Zea mays ZEAMMB73_Zm00001d010871 – Thioredoxin F2 chloroplastic [B4FB80]

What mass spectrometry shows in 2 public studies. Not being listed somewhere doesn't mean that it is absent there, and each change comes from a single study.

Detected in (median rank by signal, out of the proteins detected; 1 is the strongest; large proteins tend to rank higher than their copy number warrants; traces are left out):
• leaf (Zea mays with Bipolaris maydis); #89 of 680 (1 study)

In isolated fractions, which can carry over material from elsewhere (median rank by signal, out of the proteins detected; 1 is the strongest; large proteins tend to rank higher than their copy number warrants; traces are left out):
• leaf, depleted of abundant proteins; #150 of 2100 (1 study)

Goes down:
• drought (10 days) vs well-watered, in inbred B73 — RuBisCO-depleted leaf extracts of maize inbred B73 — 2.4x (n=3)